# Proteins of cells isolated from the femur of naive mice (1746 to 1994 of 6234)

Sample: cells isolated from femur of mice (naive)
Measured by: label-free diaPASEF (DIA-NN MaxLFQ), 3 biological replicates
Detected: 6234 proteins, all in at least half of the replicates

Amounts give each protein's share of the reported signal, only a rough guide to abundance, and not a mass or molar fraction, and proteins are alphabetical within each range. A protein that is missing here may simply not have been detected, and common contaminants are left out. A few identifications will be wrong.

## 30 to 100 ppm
symbol	protein
Acad9	Complex I assembly factor ACAD9, mitochondrial
Acsl1	Long-chain-fatty-acid--CoA ligase 1
Acss1	Acetyl-coenzyme A synthetase 2-like, mitochondrial
Akap13	A-kinase anchor protein 13
Akr1e2	1,5-anhydro-D-fructose reductase
Alox12	Polyunsaturated fatty acid lipoxygenase ALOX12
Alox15	Polyunsaturated fatty acid lipoxygenase ALOX15
Alpl	Alkaline phosphatase, tissue-nonspecific isozyme
Ankrd11	Ankyrin repeat domain-containing protein 11
Anxa10	Annexin A10
Ap1g1	AP-1 complex subunit gamma-1
Ap1m1	AP-1 complex subunit mu-1
Ap2a2	AP-2 complex subunit alpha-2
Apbb1ip	Amyloid beta A4 precursor protein-binding family B member 1-interacting protein
Apip	Methylthioribulose-1-phosphate dehydratase
Apmap	Adipocyte plasma membrane-associated protein
Arcn1	Coatomer subunit delta
Arfgap2	ADP-ribosylation factor GTPase-activating protein 2
Arid1a	AT-rich interactive domain-containing protein 1A
Arpc1a	Actin-related protein 2/3 complex subunit 1A
Asap1	Arf-GAP with SH3 domain, ANK repeat and PH domain-containing protein 1
Atg3	Ubiquitin-like-conjugating enzyme ATG3
Atp6ap1	V-type proton ATPase subunit S1
Bcap31	B-cell receptor-associated protein 31
Bnip1	Vesicle transport protein SEC20
Brd3	Bromodomain-containing protein 3
Bri3bp	BRI3-binding protein
Brix1	Ribosome biogenesis protein BRX1 homolog
Bud31	Protein BUD31 homolog
Cab39	Calcium-binding protein 39
Cab39l	Calcium-binding protein 39-like
Cachd1	VWFA and cache domain-containing protein 1
Cand1	Cullin-associated NEDD8-dissociated protein 1
Capns1	Calpain small subunit 1
Casp7	Caspase-7
Ccar2	Cell cycle and apoptosis regulator protein 2
Cd2ap	CD2-associated protein
Cd36	Platelet glycoprotein 4
Cdc42bpg	Serine/threonine-protein kinase MRCK gamma
Cenph	Centromere protein H
Cep350	Centrosome-associated protein 350
Cep55	Centrosomal protein of 55 kDa
Cep63	Centrosomal protein of 63 kDa
Chd4	Chromodomain-helicase-DNA-binding protein 4
Chdh	Choline dehydrogenase, mitochondrial
Cherp	Calcium homeostasis endoplasmic reticulum protein
Chp1	Calcineurin B homologous protein 1
Ciapin1	Anamorsin
Cit	Citron Rho-interacting kinase
Cks2	Cyclin-dependent kinases regulatory subunit 2
Clec12a	C-type lectin domain family 12 member A
Col3a1	Collagen alpha-1(III) chain
Copz1	Coatomer subunit zeta-1
Coro1c	Coronin-1C
Cr1l	Complement component receptor 1-like protein
Creld2	Protein disulfide isomerase Creld2
Csnk2a1	Casein kinase II subunit alpha
Ctbp1	C-terminal-binding protein 1
Ctss	Cathepsin S
Cybc1	Cytochrome b-245 chaperone 1
Czib	CXXC motif containing zinc binding protein
Ddx6	Probable ATP-dependent RNA helicase DDX6
Def6	Differentially expressed in FDCP 6
Dhrs1	Dehydrogenase/reductase SDR family member 1
Dlg5	Disks large homolog 5
Dnajb11	DnaJ homolog subfamily B member 11
Dnajb4	DnaJ homolog subfamily B member 4
Dock2	Dedicator of cytokinesis protein 2
Dpep1	Dipeptidase 1
Drap1	Dr1-associated corepressor
Eftud2	116 kDa U5 small nuclear ribonucleoprotein component
Ehbp1	EH domain-binding protein 1
Eif2s2	Eukaryotic translation initiation factor 2 subunit 2
Eml2	Echinoderm microtubule-associated protein-like 2
Epb41l2	Band 4.1-like protein 2
Esd	S-formylglutathione hydrolase
Etf1	Eukaryotic peptide chain release factor subunit 1
Fadd	FAS-associated death domain protein
Fam3c	Protein FAM3C
Fgd3	FYVE, RhoGEF and PH domain-containing protein 3
Flot2	Flotillin-2
Fv1	Friend virus susceptibility protein 1
Fv4	Retrovirus-related Env polyprotein from Fv-4 locus
Galk1	Galactokinase
Galns	N-acetylgalactosamine-6-sulfatase
Gbp7	Guanylate-binding protein 7
Gcn1	Stalled ribosome sensor GCN1
Glb1	Beta-galactosidase
Gltp	Glycolipid transfer protein
Gna13	Guanine nucleotide-binding protein subunit alpha-13
Gnai3	Guanine nucleotide-binding protein G(i) subunit alpha-3
Gnas	Guanine nucleotide-binding protein G(s) subunit alpha isoforms XLas
Gnb1	Guanine nucleotide-binding protein G(I)/G(S)/G(T) subunit beta-1
Gnb2	Guanine nucleotide-binding protein G(I)/G(S)/G(T) subunit beta-2
Got1	Aspartate aminotransferase, cytoplasmic
Gp1ba	Platelet glycoprotein Ib alpha chain
Gp1bb	Platelet glycoprotein Ib beta chain
Gtpbp1	GTP-binding protein 1
Hdgfl2	Hepatoma-derived growth factor-related protein 2
Hnrnpul1	Heterogeneous nuclear ribonucleoprotein U-like protein 1
Hsd17b10	3-hydroxyacyl-CoA dehydrogenase type-2
Hsd17b4	Peroxisomal multifunctional enzyme type 2
Iars2	Isoleucine--tRNA ligase, mitochondrial
Igfbp6	Insulin-like growth factor-binding protein 6
Impdh1	Inosine-5'-monophosphate dehydrogenase 1
Itprip	Inositol 1,4,5-trisphosphate receptor-interacting protein
Kif2a	Kinesin-like protein KIF2A
Klhl40	Kelch-like protein 40
Kmt2d	Histone-lysine N-methyltransferase 2D
Kpna3	Importin subunit alpha-4
Lars1	Leucine--tRNA ligase, cytoplasmic
Lrrcc1	Leucine-rich repeat and coiled-coil domain-containing protein 1
Map2k1	Dual specificity mitogen-activated protein kinase kinase 1
Mapre2	Microtubule-associated protein RP/EB family member 2
Me2	NAD-dependent malic enzyme, mitochondrial
Mgat2	Alpha-1,6-mannosyl-glycoprotein 2-beta-N-acetylglucosaminyltransferase
Mia2	Melanoma inhibitory activity protein 2
Mocos	Molybdenum cofactor sulfurase
Mrpl17	Large ribosomal subunit protein bL17m
Mtarc2	Mitochondrial amidoxime reducing component 2
Mtatp8	ATP synthase F(0) complex subunit 8
Myh10	Myosin-10
Naxe	NAD(P)H-hydrate epimerase
Ncapd2	Condensin complex subunit 1
Ncapg	Non-SMC condensin I complex, subunit G
Ndufa5	NADH dehydrogenase [ubiquinone] 1 alpha subcomplex subunit 5
Ndufb1	NADH dehydrogenase [ubiquinone] 1 beta subcomplex subunit 1
Ndufc2	NADH dehydrogenase [ubiquinone] 1 subunit C2
Ndufv3	NADH dehydrogenase [ubiquinone] flavoprotein 3, mitochondrial
Nedd8	Ubiquitin-like protein NEDD8
Nefh	Neurofilament heavy polypeptide
Nhsl2	NHS-like protein 2
Nkrf	NF-kappa-B-repressing factor
Nol7	U3 small nucleolar RNA-associated protein NOL7
Nop16	Nucleolar protein 16
Npl	N-acetylneuraminate lyase
Npr1	Atrial natriuretic peptide receptor 1
Nptn	Neuroplastin
Nrdc	Nardilysin
Nsun2	RNA cytosine C(5)-methyltransferase NSUN2
Nt5c2	Cytosolic purine 5'-nucleotidase
Nudt21	Cleavage and polyadenylation specificity factor subunit 5
Nup155	Nuclear pore complex protein Nup155
Nup214	Nuclear pore complex protein Nup214
Oas3	2'-5'-oligoadenylate synthase 3
Orm1	Alpha-1-acid glycoprotein 1
Parg	Poly(ADP-ribose) glycohydrolase
Parvb	Beta-parvin
Pbrm1	Protein polybromo-1
Pcbd2	Pterin-4-alpha-carbinolamine dehydratase 2
Pcyt1a	Choline-phosphate cytidylyltransferase A
Pdcd4	Programmed cell death protein 4
Pgam2	Phosphoglycerate mutase 2
Pgm5	Phosphoglucomutase-like protein 5
Pgp	Glycerol-3-phosphate phosphatase
Phf20	PHD finger protein 20
Phf20l1	PHD finger protein 20-like protein 1
Pkn1	Serine/threonine-protein kinase N1
Plekho2	Pleckstrin homology domain-containing family O member 2
Polr2i	DNA-directed RNA polymerase II subunit RPB9
Ppfia3	Liprin-alpha-3
Ppih	Peptidyl-prolyl cis-trans isomerase H
Ppp1r3f	Protein phosphatase 1 regulatory subunit 3F
Prim1	DNA primase small subunit
Prpf3	U4/U6 small nuclear ribonucleoprotein Prp3
Prpf40a	Pre-mRNA-processing factor 40 homolog A
Prps2	Ribose-phosphate pyrophosphokinase 2
Pstpip2	Proline-serine-threonine phosphatase-interacting protein 2
Ptgr2	Prostaglandin reductase 2
Ptprj	Receptor-type tyrosine-protein phosphatase eta
Ptrh2	Peptidyl-tRNA hydrolase 2, mitochondrial
Pyhin1	Pyrin and HIN domain-containing protein 1
Pym1	Partner of Y14 and mago
Qars1	Glutamine--tRNA ligase
Rab2a	Ras-related protein Rab-2A
Ranbp3	Ran-binding protein 3
Rars1	Arginine--tRNA ligase, cytoplasmic
Rasgrp2	RAS guanyl-releasing protein 2
Rasl10b	Ras-like protein family member 10B
Rb1cc1	RB1-inducible coiled-coil protein 1
Rbm42	RNA-binding protein 42
Rbx1	E3 ubiquitin-protein ligase RBX1
Rnaseh2a	Ribonuclease H2 subunit A
Rnps1	RNA-binding protein with serine-rich domain 1
Rpe	Ribulose-phosphate 3-epimerase
Rpl18a	Large ribosomal subunit protein eL20
Rpl32	Large ribosomal subunit protein eL32
Rpl36	Large ribosomal subunit protein eL36
Sar1b	Small COPII coat GTPase SAR1B
Sart3	Spliceosome associated factor 3, U4/U6 recycling protein
Scaf1	Splicing factor, arginine/serine-rich 19
Scarb2	Lysosome membrane protein 2
Sec11a	Signal peptidase complex catalytic subunit SEC11A
Septin2	Septin-2
Serinc3	Serine incorporator 3
Serpina1c	Alpha-1-antitrypsin 1-3
Serpinf1	Pigment epithelium-derived factor
Sgta	Small glutamine-rich tetratricopeptide repeat-containing protein alpha
Slc25a24	Mitochondrial adenyl nucleotide antiporter SLC25A24
Slc29a1	Equilibrative nucleoside transporter 1
Slc44a2	Choline transporter-like protein 2
Smarcc2	SWI/SNF complex subunit SMARCC2
Snrpb2	U2 small nuclear ribonucleoprotein B''
Snrpc	U1 small nuclear ribonucleoprotein C
Snrpf	Small nuclear ribonucleoprotein F
Spag9	C-Jun-amino-terminal kinase-interacting protein 4
Spg7	Mitochondrial inner membrane m-AAA protease component paraplegin
Srp68	Signal recognition particle subunit SRP68
Srsf9	Serine/arginine-rich splicing factor 9
Stk10	Serine/threonine-protein kinase 10
Stt3b	Dolichyl-diphosphooligosaccharide--protein glycosyltransferase subunit STT3B
Stx8	Syntaxin-8
Stxbp2	Syntaxin-binding protein 2
Supt5h	Transcription elongation factor SPT5
Syap1	Synapse-associated protein 1
Tacc1	Transforming acidic coiled-coil-containing protein 1
Taf9	Transcription initiation factor TFIID subunit 9
Tbc1d10c	Carabin
Tbcb	Tubulin-folding cofactor B
Tcf3	Transcription factor E2-alpha
Tcn2	Transcobalamin-2
Tcof1	Treacle protein
Tfam	Transcription factor A, mitochondrial
Tial1	Nucleolysin TIAR
Timm8b	Mitochondrial import inner membrane translocase subunit Tim8 B
Tmcc2	Transmembrane and coiled-coil domains protein 2
Tnfaip8	Tumor necrosis factor alpha-induced protein 8
Tnip2	TNFAIP3-interacting protein 2
Trak1	Trafficking kinesin-binding protein 1
Trnt1	CCA tRNA nucleotidyltransferase 1, mitochondrial
Txnip	Thioredoxin-interacting protein
Txnrd1	Thioredoxin reductase 1, cytoplasmic
Ubac1	Ubiquitin-associated domain-containing protein 1
Ube2a	Ubiquitin-conjugating enzyme E2 A
Ube2k	Ubiquitin-conjugating enzyme E2 K
Ubl5	Ubiquitin-like protein 5
Ubr4	E3 ubiquitin-protein ligase UBR4
Ubxn7	UBX domain-containing protein 7
Uso1	General vesicular transport factor p115
Usp7	Ubiquitin carboxyl-terminal hydrolase 7
Vti1b	Vesicle transport through interaction with t-SNAREs homolog 1B
Vwa8	von Willebrand factor A domain-containing protein 8
Wdr77	Methylosome protein WDR77
Wnk3	Serine/threonine-protein kinase WNK3
Xab2	Pre-mRNA-splicing factor SYF1
Zc3h15	Zinc finger CCCH domain-containing protein 15
Zeb1	Zinc finger E-box-binding homeobox 1
Zmpste24	CAAX prenyl protease 1 homolog
Zranb1	Ubiquitin thioesterase Zranb1